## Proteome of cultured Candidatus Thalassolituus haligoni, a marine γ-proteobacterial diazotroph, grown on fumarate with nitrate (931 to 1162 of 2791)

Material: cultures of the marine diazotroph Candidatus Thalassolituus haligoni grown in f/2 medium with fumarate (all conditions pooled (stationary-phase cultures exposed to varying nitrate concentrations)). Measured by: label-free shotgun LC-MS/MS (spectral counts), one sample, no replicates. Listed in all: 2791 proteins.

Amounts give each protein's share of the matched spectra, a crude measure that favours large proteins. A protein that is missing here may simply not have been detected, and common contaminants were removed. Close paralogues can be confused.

Id	Protein name	Amount (%)
peg2123		0.028
peg1339	RNA polymerase sigma factor RpoE	0.028
peg1726	Prephenate dehydratase (EC 4.2.1.51)	0.028
peg2714	UDP-3-O-[3-hydroxymyristoyl] N-acetylglucosamine deacetylase (EC 3.5.1.108)	0.028
peg3778	Hypothetical protein YggS, proline synthase co-transcribed bacterial homolog PROSC	0.028
peg1315	Ornithine decarboxylase (EC 4.1.1.17) / Arginine decarboxylase (EC 4.1.1.19)	0.028
peg3690	Glucose-6-phosphate isomerase (EC 5.3.1.9)	0.028
peg1503	tRNA(Cytosine32)-2-thiocytidine synthetase	0.028
peg3579	hypothetical protein	0.028
peg118	33 kDa chaperonin (Heat shock protein 33) (HSP33)	0.028
peg2818	Mobile element protein	0.028
peg1828	Leucine-, isoleucine-, valine-, threonine-, and alanine-binding protein	0.028
peg2900	hypothetical protein	0.028
peg2499	Quinolinate synthetase (EC 2.5.1.72)	0.028
peg271	Carbonic anhydrase (EC 4.2.1.1)	0.028
peg380	Chemotaxis protein methyltransferase CheR (EC 2.1.1.80)	0.028
peg485	Bll6428 protein	0.028
peg1928	Serine phosphatase RsbU, regulator of sigma subunit	0.028
peg3009	COG2907: Amine oxidase, flavin-containing	0.027
peg2166	Hydroxyacylglutathione hydrolase (EC 3.1.2.6)	0.027
peg2660	Tryptophanyl-tRNA synthetase (EC 6.1.1.2)	0.027
peg137	Peptidase, M23/M37 family	0.027
peg3868	GTP-binding protein EngB	0.027
peg227	response regulator	0.027
peg154	Salicylate hydroxylase (EC 1.14.13.1)	0.027
peg2378	hypothetical protein	0.027
peg2955	hypothetical protein	0.027
peg1786	CRISPR-associated protein, Csy4 family	0.027
peg1504	Fumarate and nitrate reduction regulatory protein	0.027
peg3148	hypothetical protein	0.027
peg2919	Riboflavin kinase (EC 2.7.1.26) / FMN adenylyltransferase (EC 2.7.7.2)	0.027
peg365	Diaminopimelate epimerase (EC 5.1.1.7)	0.027
peg1456	UDP-galactose-lipid carrier transferase (EC 2.-.-.-)	0.027
peg3002	COG3380: Amine oxidase, flavin-containing	0.027
peg895	DnaJ-like protein DjlA	0.027
peg457	Coenzyme F420-dependent oxidoreductase	0.027
peg874	hypothetical protein	0.027
peg2655	FIG00553873: hypothetical protein	0.027
peg3354	SSU ribosomal protein S14p (S29e) @ SSU ribosomal protein S14p (S29e), zinc-independent	0.027
peg3866	Cytochrome c4	0.027
peg709	Lysine-arginine-ornithine-binding periplasmic protein precursor (TC 3.A.1.3.1)	0.027
peg2243	3-oxoacyl-[acyl-carrier-protein] synthase, KASII (EC 2.3.1.179)	0.027
peg2151	Glycosyl transferase, group 2 family protein	0.027
peg3462	hypothetical protein	0.026
peg330	Xanthine dehydrogenase, molybdenum binding subunit (EC 1.17.1.4)	0.026
peg1912	Ribonuclease HI (EC 3.1.26.4)	0.026
peg3911	hypothetical protein	0.026
peg3528	4-oxalocrotonate decarboxylase (EC 4.1.1.77)	0.026
peg2652	S-adenosylhomocysteine deaminase (EC 3.5.4.28)	0.026
peg2180	hypothetical protein	0.026
peg3430	2-hydroxy-3-oxopropionate reductase (EC 1.1.1.60)	0.026
peg2141	ABC-type multidrug transport system, ATPase component	0.026
peg2677	Ferrochelatase, protoheme ferro-lyase (EC 4.99.1.1)	0.026
peg250	FIG028220: hypothetical protein co-occurring with HEAT repeat protein	0.026
peg954	Glutaredoxin-related protein	0.026
peg3263	Nitrogenase FeMo-cofactor synthesis FeS core scaffold and assembly protein NifB	0.026
peg2631	Aspartate aminotransferase (EC 2.6.1.1)	0.026
peg3451	FIG01024444: hypothetical protein	0.026
peg2139	NADPH dependent preQ0 reductase (EC 1.7.1.13)	0.026
peg3826	ABC-type nitrate/sulfonate/bicarbonate transport systems, periplasmic components	0.026
peg2221	Selenophosphate-dependent tRNA 2-selenouridine synthase	0.026
peg130	N-acetyl-gamma-glutamyl-phosphate reductase (EC 1.2.1.38)	0.026
peg2503	TolA protein	0.026
peg2593	Uracil-DNA glycosylase, family 1	0.026
peg1014	Alkaline phosphatase (EC 3.1.3.1)	0.026
peg654	Cytochrome c heme lyase subunit CcmL	0.026
peg9	D-glycero-D-manno-heptose 1,7-bisphosphate phosphatase (EC 3.1.1.-)	0.026
peg1405	Undecaprenyl diphosphate synthase (EC 2.5.1.31)	0.026
peg434	hypothetical protein	0.026
peg3544	Transcriptional regulator, MarR family	0.026
peg1413	Acyl-[acyl-carrier-protein]--UDP-N-acetylglucosamine O-acyltransferase (EC 2.3.1.129)	0.026
peg3950	Dihydrofolate reductase (EC 1.5.1.3)	0.026
peg3730	DNA-directed RNA polymerase omega subunit (EC 2.7.7.6)	0.026
peg4012	rRNA small subunit 7-methylguanosine (m7G) methyltransferase GidB	0.026
peg1035	Predicted ATPase related to phosphate starvation-inducible protein PhoH	0.026
peg2658	Segregation and condensation protein B	0.026
peg2290	hypothetical protein	0.026
peg2383	ATP-dependent RNA helicase PA3950	0.026
peg2772	FIG01201902: hypothetical protein	0.026
peg952	Cytochrome c4	0.025
peg1807	hypothetical protein	0.025
peg3395	Pantothenate kinase type III, CoaX-like (EC 2.7.1.33)	0.025
peg2644	Integration host factor beta subunit	0.025
peg3768	Molybdenum cofactor biosynthesis protein MoaA	0.025
peg883	FIG004684: SpoVR-like protein	0.025
peg141	Putative molybdenum transport ATP-binding protein modF	0.025
peg2249	COG1399 protein, clustered with ribosomal protein L32p	0.025
peg3583	TRAP transporter solute receptor, unknown substrate 6	0.025
peg2113	Ribosomal RNA large subunit methyltransferase A (EC 2.1.1.51) ## LSU rRNA m1G745	0.025
peg358	Spermidine synthase (EC 2.5.1.16)	0.025
peg2480	RND multidrug efflux transporter	0.025
peg2451	Oxygen-insensitive NADPH nitroreductase (EC 1.-.-.-)	0.025
peg517	Acetoacetate decarboxylase (EC 4.1.1.4)	0.025
peg146	probable hydrolase	0.025
peg1001	Penicillin-binding protein 2 (PBP-2)	0.025
peg2952	peptidase M23B	0.025
peg1238	Branched-chain amino acid transport ATP-binding protein LivF (TC 3.A.1.4.1)	0.025
peg116	ADP compounds hydrolase NudE (EC 3.6.1.-)	0.025
peg3409	Cysteine desulfurase (EC 2.8.1.7), NifS subfamily	0.025
peg948	UDP-N-acetylglucosamine 2-epimerase (EC 5.1.3.14)	0.025
peg3444	Bona fide RidA/YjgF/TdcF/RutC subgroup	0.025
peg1958	Heavy metal RND efflux outer membrane protein, CzcC family	0.025
peg2079	ATP-dependent helicase DinG/Rad3	0.025
peg3942	hypothetical protein	0.025
peg1740	hypothetical protein	0.025
peg47	Shikimate 5-dehydrogenase I alpha (EC 1.1.1.25)	0.025
peg2266	FIG137360: hypothetical protein	0.025
peg1003	Ribosomal silencing factor RsfA (former Iojap)	0.025
peg717	DNA mismatch repair protein MutL	0.025
peg3798	Allophanate hydrolase (EC 3.5.1.54)	0.025
peg790	5-nucleotidase SurE (EC 3.1.3.5)	0.025
peg2252	Ribosomal large subunit pseudouridine synthase C (EC 4.2.1.70)	0.025
peg2931	Nitrogen regulation protein NtrB (EC 2.7.13.3)	0.025
peg1904	Protein acetyltransferase	0.025
peg385		0.025
peg2085	2-dehydropantoate 2-reductase (EC 1.1.1.169)	0.025
peg3039	1,2-dihydroxy-3-keto-5-methylthiopentene dioxygenase (EC 1.13.11.54)	0.025
peg334	Guanine deaminase (EC 3.5.4.3)	0.025
peg3704	hypothetical protein	0.025
peg754	ATP phosphoribosyltransferase (EC 2.4.2.17)	0.025
peg2609	Transcriptional regulatory protein RstA	0.025
peg1390	FIG007317: Chromosome segregation protein SMC-like	0.025
peg2787	Molybdenum ABC transporter, periplasmic molybdenum-binding protein ModA (TC 3.A.1.8.1)	0.025
peg208	Type IV pilus biogenesis protein PilP	0.024
peg674	Putative DNA-binding protein in cluster with Type I restriction-modification system	0.024
peg2892	DNA-binding protein Fis	0.024
peg2674	Membrane-fusion protein	0.024
peg2839	Dihydropteroate synthase (EC 2.5.1.15)	0.024
peg3789	Twin-arginine translocation protein TatB	0.024
peg743	LptA, protein essential for LPS transport across the periplasm	0.024
peg3320	D-erythrose-4-phosphate dehydrogenase (EC 1.2.1.72)	0.024
peg3628	Nucleoside-binding outer membrane protein	0.024
peg2646	Cytidylate kinase (EC 2.7.4.25)	0.024
peg599		0.024
peg85	N-acetylglucosamine-1-phosphate uridyltransferase (EC 2.7.7.23) / Glucosamine-1-phosphate N-acetyltransferase (EC 2.3.1.157)	0.024
peg3347	Preprotein translocase secY subunit (TC 3.A.5.1.1)	0.024
peg867	Riboflavin synthase eubacterial/eukaryotic (EC 2.5.1.9)	0.024
peg2597	Bifunctional protein: zinc-containing alcohol dehydrogenase	0.024
peg589	Transcriptional regulator, TetR family	0.024
peg3979	General stress protein	0.024
peg1517	putative ATP/GTP-binding protein	0.024
peg1412	3-hydroxyacyl-[acyl-carrier-protein] dehydratase, FabZ form (EC 4.2.1.59)	0.024
peg432	TRAP transporter solute receptor, unknown substrate 3	0.024
peg3501	ATP binding protein	0.024
peg2874	GGDEF and EAL domain proteins	0.024
peg1165	Cellulose synthase operon protein C	0.024
peg3212	Sucrose phosphorylase (EC 2.4.1.7)	0.024
peg660	Peptide methionine sulfoxide reductase MsrA (EC 1.8.4.11)	0.024
peg3686	hypothetical protein	0.024
peg2418	hypothetical protein	0.024
peg371	Uracil phosphoribosyltransferase (EC 2.4.2.9) / Pyrimidine operon regulatory protein PyrR	0.024
peg2856	Mannose-1-phosphate guanylyltransferase (GDP) (EC 2.7.7.22)	0.024
peg1515	hypothetical protein	0.024
peg1930	Glycerol-3-phosphate dehydrogenase	0.024
peg1722	Putative sucrose phosphorylase (EC 2.4.1.7)	0.024
peg2703	FIG00955339: hypothetical protein	0.024
peg296	Allantoicase (EC 3.5.3.4)	0.024
peg2680	hypothetical protein	0.024
peg2691	Glutamyl-tRNA reductase (EC 1.2.1.70)	0.023
peg3879	Copper-sensing two-component system response regulator CpxR	0.023
peg3725	Glutathione S-transferase related protein	0.023
peg2941	MSHA biogenesis protein MshE	0.023
peg1695	FIG022979: MoxR-like ATPases	0.023
peg1416	Putative hemolysin	0.023
peg1658	Glycosyl transferase, family 2	0.023
peg1854	Acriflavin resistance protein	0.023
peg1948	tRNA S(4)U 4-thiouridine synthase (former ThiI) / Rhodanese-like domain required for thiamine synthesis	0.023
peg2534	Dipeptide-binding ABC transporter, periplasmic substrate-binding component (TC 3.A.1.5.2)	0.023
peg1450	Preprotein translocase subunit YajC (TC 3.A.5.1.1)	0.023
peg3910	hypothetical protein	0.023
peg2078	hypothetical protein	0.023
peg2030	FIG00715019: hypothetical protein	0.023
peg3019	hypothetical protein	0.023
peg37	Ribosomal RNA small subunit methyltransferase B (EC 2.1.1.-)	0.023
peg2535	FIG022979: MoxR-like ATPases	0.023
peg1645	Acyl-CoA hydrolase (EC 3.1.2.20)	0.023
peg3483	FIG00559132: hypothetical protein	0.023
peg2348	hypothetical protein	0.023
peg839	FIG00610130: hypothetical protein	0.023
peg1876	Outer membrane lipoprotein carrier protein LolA	0.023
peg3401	Flavodoxin 1	0.023
peg1346	Ribonuclease III (EC 3.1.26.3)	0.023
peg1847	Type I restriction-modification system, specificity subunit S (EC 3.1.21.3)	0.023
peg3876	Probable protease htpX homolog (EC 3.4.24.-)	0.023
peg2458	BatA (Bacteroides aerotolerance operon)	0.023
peg2923	Glutamate 5-kinase (EC 2.7.2.11) / RNA-binding C-terminal domain PUA	0.023
peg934	Signal transduction histidine kinase	0.023
peg3982	tRNA (guanine46-N7-)-methyltransferase (EC 2.1.1.33)	0.023
peg2724	UDP-N-acetylmuramoylalanyl-D-glutamyl-2,6-diaminopimelate--D-alanyl-D-alanine ligase (EC 6.3.2.10)	0.023
peg145	Cell division protein	0.023
peg2550	ABC-type polar amino acid transport system, ATPase component	0.023
peg1164	Endoglucanase precursor (EC 3.2.1.4)	0.023
peg2046	General secretion pathway protein F	0.023
peg2980	Alkyl hydroperoxide reductase/ Thiol specific antioxidant/ Mal allergen	0.023
peg1121	FOG: TPR repeat	0.023
peg2976	Transcriptional regulator, LysR family	0.023
peg941	UDP-N-acetylmuramate:L-alanyl-gamma-D-glutamyl-meso-diaminopimelate ligase (EC 6.3.2.-)	0.023
peg832	Uncharacterized protein	0.023
peg2904	NAD synthetase (EC 6.3.1.5) / Glutamine amidotransferase chain of NAD synthetase	0.023
peg852	DnaK suppressor protein	0.023
peg3279	Transcriptional regulator, LysR family	0.023
peg2146	Glucose-1-phosphate thymidylyltransferase (EC 2.7.7.24)	0.023
peg1864	FIG002903: a protein of unknown function perhaps involved in purine metabolism	0.023
peg1972		0.023
peg1526	Transcriptional repressor for pyruvate dehydrogenase complex	0.023
peg474	TRAP-type C4-dicarboxylate transport system, periplasmic component	0.023
peg1353	RNA methyltransferase, TrmA family	0.023
peg2434	amino acid ABC transporter, periplasmic substrate-binding protein	0.023
peg153	Glyoxalase family protein	0.022
peg2334	FIG002188: hypothetical protein	0.022
peg3394	hypothetical protein	0.022
peg1214	FIG003737: Predicted deacylase	0.022
peg3218	Predicted signal-transduction protein containing cAMP-binding and CBS domains	0.022
peg1855	Efflux transporter, RND family, MFP subunit, AcrA/E family	0.022
peg1103	redox-active disulfide protein 2	0.022
peg2076	N-carbamoylputrescine amidase (3.5.1.53)	0.022
peg2889	Ribosomal protein L11 methyltransferase (EC 2.1.1.-)	0.022
peg2379	Functional role page for Anaerobic nitric oxide reductase transcription regulator NorR	0.022
peg1105	Hemoglobin-like protein HbO	0.022
peg3006	Deoxyribodipyrimidine photolyase (EC 4.1.99.3)	0.022
peg3884	TRAP transporter solute receptor, unknown substrate 3	0.022
peg3643	Glutamine synthetase type I (EC 6.3.1.2)	0.022
peg3416	NifX-associated protein	0.022
peg284	Cu(I)-responsive transcriptional regulator	0.022
peg193	diguanylate cyclase/phosphodiesterase (GGDEF & EAL domains) with PAS/PAC sensor(s)	0.022
peg304	DNA-damage-inducible protein D	0.022
peg3351	LSU ribosomal protein L18p (L5e)	0.022
peg1427	Potential queD like	0.022
peg912	Formyltetrahydrofolate deformylase (EC 3.5.1.10)	0.022
peg3445	D-amino acid dehydrogenase small subunit (EC 1.4.99.1)	0.022
peg624	Predicted 2-keto-4-pentenoate hydratase/2-oxohepta-3-ene-1,7-dioic acid hydratase	0.022
peg1107	Two-component response regulator	0.022